== Secondary metabolites of the non-mucoid cystic fibrosis isolate Pseudomonas aeruginosa nmFLRO1 in artificial sputum medium ==

nmFLRO1 is a non-mucoid Pseudomonas aeruginosa isolate recovered from the sputum of a person with cystic fibrosis. It was grown statically for 48 hours in SCFM2, a chemically defined sputum-like medium supplemented with mucin and DNA. Extracts of the whole cultures were analysed by reverse-phase LC-MS/MS in positive mode, and compounds were named by matching spectra to reference libraries.

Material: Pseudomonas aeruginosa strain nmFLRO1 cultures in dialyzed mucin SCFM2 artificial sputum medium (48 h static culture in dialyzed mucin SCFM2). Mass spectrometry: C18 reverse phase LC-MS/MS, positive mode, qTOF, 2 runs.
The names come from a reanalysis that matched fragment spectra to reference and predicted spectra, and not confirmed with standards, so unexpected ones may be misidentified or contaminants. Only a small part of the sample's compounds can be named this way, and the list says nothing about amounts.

• HHQ  found in 2 of 2 runs
• Phenazine-1-carboxamide  found in 2 of 2 runs
• Pyocyanin  found in 2 of 2 runs

The identified compounds are characteristic P. aeruginosa products. They are the alkylquinolone HHQ and two phenazines, pyocyanin and phenazine-1-carboxamide.